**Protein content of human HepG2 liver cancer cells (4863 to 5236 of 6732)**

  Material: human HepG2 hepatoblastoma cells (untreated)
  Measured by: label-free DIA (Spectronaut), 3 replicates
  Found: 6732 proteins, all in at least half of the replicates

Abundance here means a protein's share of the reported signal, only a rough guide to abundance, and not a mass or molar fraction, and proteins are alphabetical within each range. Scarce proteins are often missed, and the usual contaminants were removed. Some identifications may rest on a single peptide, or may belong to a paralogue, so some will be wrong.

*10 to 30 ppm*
gene,protein_id
ABITRAM,Q9NX38
ABR,Q12979
ABRAXAS1,Q6UWZ7
ACOT11,Q8WXI4
ADA,P00813
ADAM17,P78536
ADARB1,P78563
ADIPOR1,Q96A54
AFG2B,Q9BVQ7
AGA,P20933
AGO1,Q9UL18
AKAP7,Q9P0M2
AKR1D1,P51857
AKTIP,Q9H8T0
ALG14,Q96F25
ALS2,Q96Q42
ANAPC5,Q9UJX4
ANKRD28,O15084
AP4E1,Q9UPM8
APPL1,Q9UKG1
AQP11,Q8NBQ7
ARB2A,Q8WUF8
ARHGEF16,Q5VV41
ARID2,Q68CP9
ARID4B,Q4LE39
ARIH2,O95376
ARL5A,Q9Y689
ARMC10,Q8N2F6
ASB1,Q9Y576
ASXL2,Q76L83
ATOX1,O00244
ATP2B2,Q01814
ATP6V1D,Q9Y5K8
B4GALT7,Q9UBV7
BAG5,Q9UL15
BHMT2,Q9H2M3
BID,P55957
BLOC1S3,Q6QNY0
BLTP3A,Q6BDS2
BTBD2,Q9BX70
BUD23,O43709
C4BPB,P20851
C5orf22,Q49AR2
CA13,Q8N1Q1
CAMLG,P49069
CARD10,Q9BWT7
CBL,P22681
CCDC137,Q6PK04
CCDC25,Q86WR0
CCDC9,Q9Y3X0
CCDC97,Q96F63
CEP76,Q8TAP6
CERT1,Q9Y5P4
CETN2,P41208
CHAF1A,Q13111
CHKA,P35790
CHUK,O15111
CIT,O14578
CLASP2,O75122
CLCC1,Q96S66
CLN5,O75503
CLN8,Q9UBY8
COA6,Q5JTJ3
COL4A2,P08572
COMMD7,Q86VX2
COMMD9,Q9P000
COTL1,Q14019
CROT,Q9UKG9
CSF1,P09603
CTBS,Q01459
CYBA,P13498
CYP24A1,Q07973
DCP1B,Q8IZD4
DFFB,O76075
DHX35,Q9H5Z1
DIPK2A,Q8NDZ4
DLC1,Q96QB1
DLGAP4,Q9Y2H0
DMAC1,Q96GE9
DNASE2,O00115
DOCK1,Q14185
DPCD,Q9BVM2
DYNC1I1,O14576
DYRK1A,Q13627
EDEM2,Q9BV94
EEF2K,O00418
EEPD1,Q7L9B9
EIF1AD,Q8N9N8
ELF1,P32519
ENC1,O14682
EOGT,Q5NDL2
EPB41L1,Q9H4G0
EXD2,Q9NVH0
EXOC1,Q9NV70
EXOC3L4,Q17RC7
EXOC6B,Q9Y2D4
EZH2,Q15910
F7,P08709
FAM114A2,Q9NRY5
FANCI,Q9NVI1
FARP2,O94887
FASTKD2,Q9NYY8
FBXL12,Q9NXK8
FBXL18,Q96ME1
FDX2,Q6P4F2
FERMT1,Q9BQL6
FHIT,P49789
FHOD1,Q9Y613
FKBP11,Q9NYL4
FKBP15,Q5T1M5
FOXA2,Q9Y261
FRRS1,Q6ZNA5
FZD5,Q13467
GAK,O14976
GALNS,P34059
GBA2,Q9HCG7
GBP2,P32456
GDA,Q9Y2T3
GEMIN8,Q9NWZ8
GET1,O00258
GFOD2,Q3B7J2
GGA3,Q9NZ52
GINS3,Q9BRX5
GLMP,Q8WWB7
GOLPH3L,Q9H4A5
GORASP1,Q9BQQ3
GTPBP10,A4D1E9
GUSB,P08236
HABP4,Q5JVS0
HAUS4,Q9H6D7
HAUS8,Q9BT25
HDAC3,O15379
HDAC8,Q9BY41
HEATR5A,Q86XA9
HELZ2,Q9BYK8
HEPACAM,Q14CZ8
HERC4,Q5GLZ8
HIRIP3,Q9BW71
HMG20A,Q9NP66
HOOK3,Q86VS8
HPS5,Q9UPZ3
HSD3B7,Q9H2F3
IFITM2,Q01629
IGBP1,P78318
IKBKG,Q9Y6K9
ING1,Q9UK53
INTS12,Q96CB8
INTS14,Q96SY0
INTS8,Q75QN2
IRF2,P14316
ISCU,Q9H1K1
ISG15,P05161
ITPR1,Q14643
KAT2A,Q92830
KATNB1,Q9BVA0
KDM1B,Q8NB78
KDM2B,Q8NHM5
KIF21A,Q7Z4S6
KIF3A,Q9Y496
KLHDC2,Q9Y2U9
KTI12,Q96EK9
L3HYPDH,Q96EM0
LARP1B,Q659C4
LDLRAP1,Q5SW96
LMBRD1,Q9NUN5
LMCD1,Q9NZU5
LMTK2,Q8IWU2
LOXL4,Q96JB6
LRP10,Q7Z4F1
LRRFIP2,Q9Y608
LSM4,Q9Y4Z0
LTV1,Q96GA3
MAFF,Q9ULX9
MAGI1,Q96QZ7
MALSU1,Q96EH3
MANEA,Q5SRI9
MAP3K4,Q9Y6R4
MAP4K3,Q8IVH8
MBLAC2,Q68D91
MED17,Q9NVC6
MED22,Q15528
MED30,Q96HR3
MFN1,Q8IWA4
MGA,Q8IWI9
MGAT4A,Q9UM21
MICU2,Q8IYU8
MIS12,Q9H081
MKNK1,Q9BUB5
MMP15,P51511
MOCOS,Q96EN8
MORF4L2,Q15014
MRPL30,Q8TCC3
MRPL52,Q86TS9
MTARC2,Q969Z3
MTERF3,Q96E29
MTERF4,Q7Z6M4
MTHFSD,Q2M296
MTM1,Q13496
MTO1,Q9Y2Z2
MTX3,Q5HYI7
MVB12A,Q96EY5
MXRA8,Q9BRK3
MYO5C,Q9NQX4
NAB2,Q15742
NCAPD3,P42695
NCOA3,Q9Y6Q9
NCR3LG1,Q68D85
NDUFC2,O95298
NEK6,Q9HC98
NEPRO,Q6NW34
NFKB2,Q00653
NGEF,Q8N5V2
NHSL3,Q9P206
NISCH,Q9Y2I1
NOL12,Q9UGY1
NR2F2,P24468
NR5A1,Q13285
NRBP1,Q9UHY1
NRDE2,Q9H7Z3
NUDT1,P36639
NUDT9,Q9BW91
OCRL,Q01968
OMA1,Q96E52
ORM1,P02763
OSBPL11,Q9BXB4
OSBPL2,Q9H1P3
OTULIN,Q96BN8
PARD3,Q8TEW0
PAXIP1,Q6ZW49
PCSK6,P29122
PCTP,Q9UKL6
PDLIM2,Q96JY6
PEX16,Q9Y5Y5
PHF21A,Q96BD5
PI4KA,P42356
PIEZO1,Q92508
PLAA,Q9Y263
PLCB1,Q9NQ66
PLEKHA7,Q6IQ23
PLXNA1,Q9UIW2
PLXNB1,O43157
PMF1,Q6P1K2
PMM1,Q92871
PMVK,Q15126
POLA1,P09884
POLE,Q07864
PPP2R5C,Q13362
PPP4R3B,Q5MIZ7
PRAG1,Q86YV5
PRIM1,P49642
PRMT6,Q96LA8
PROC,P04070
PRPF39,Q86UA1
PSMG2,Q969U7
PSMG3,Q9BT73
PTPN23,Q9H3S7
PTPN9,P43378
PUM2,Q8TB72
PXK,Q7Z7A4
RAB17,Q9H0T7
RAB24,Q969Q5
RAP1GDS1,P52306
RAPGEF6,Q8TEU7
RBM7,Q9Y580
RFX5,P48382
RFX7,Q2KHR2
RGPD5,Q99666
RIMOC1,A6NDU8
RNF25,Q96BH1
RPS6KB2,Q9UBS0
RSBN1,Q5VWQ0
RSF1,Q96T23
RSRC1,Q96IZ7
RTF2,Q9BY42
RTL8C,A6ZKI3
S100A10,P60903
SBF1,O95248
SCO1,O75880
SCPEP1,Q9HB40
SCRN2,Q96FV2
SDCBP,O00560
SDE2,Q6IQ49
SERGEF,Q9UGK8
SERINC3,Q13530
SFXN5,Q8TD22
SH3KBP1,Q96B97
SHC1,P29353
SIRT1,Q96EB6
SLC25A17,O43808
SLC2A9,Q9NRM0
SLC35F6,Q8N357
SLC9A6,Q92581
SMG8,Q8ND04
SNF8,Q96H20
SNX17,Q15036
SNX27,Q96L92
SPHK1,Q9NYA1
SPIN1,Q9Y657
SPINDOC,Q9BUA3
SPPL2A,Q8TCT8
SRCAP,Q6ZRS2
STXBP6,Q8NFX7
SUGP1,Q8IWZ8
SUZ12,Q15022
TACC2,O95359
TACC3,Q9Y6A5
TADA3,O75528
TAOK2,Q9UL54
TAOK3,Q9H2K8
TASP1,Q9H6P5
TATDN1,Q6P1N9
TBC1D10A,Q9BXI6
TBC1D9B,Q66K14
TBCE,Q15813
TDP2,O95551
TEAD4,Q15561
TERF2,Q15554
TFR2,Q9UP52
THUMPD3,Q9BV44
TIMM10,P62072
TJAP1,Q5JTD0
TLE3,Q04726
TMEM131,Q92545
TMEM184B,Q9Y519
TMEM50B,P56557
TMEM51,Q9NW97
TMEM63A,O94886
TMF1,P82094
TMSB10,P63313
TOR2A,Q5JU69
TPRKB,Q9Y3C4
TPST1,O60507
TSEN54,Q7Z6J9
TSPAN7,P41732
TYMP,P19971
UBE2F,Q969M7
UBE2Q1,Q7Z7E8
UBE4B,O95155
UBR2,Q8IWV8
UBR3,Q6ZT12
UBTD2,Q8WUN7
URM1,Q9BTM9
USP16,Q9Y5T5
USP22,Q9UPT9
USP40,Q9NVE5
USP48,Q86UV5
VEZF1,Q14119
VIPAS39,Q9H9C1
VMA12,Q8N511
VPS16,Q9H269
VPS33A,Q96AX1
VPS33B,Q9H267
VRK3,Q8IV63
WASHC4,Q2M389
WASL,O00401
WDR13,Q9H1Z4
WDR20,Q8TBZ3
WDR46,O15213
WRAP53,Q9BUR4
WRN,Q14191
WWP1,Q9H0M0
WWP2,O00308
YAP1,P46937
ZBED1,O96006
ZC3H7B,Q9UGR2
ZFYVE26,Q68DK2
ZFYVE27,Q5T4F4
ZMIZ1,Q9ULJ6
ZMYM2,Q9UBW7
ZNF143,P52747
ZNF219,Q9P2Y4
ZNF428,Q96B54
ZNF593,O00488
ZNG1B,Q8IUF1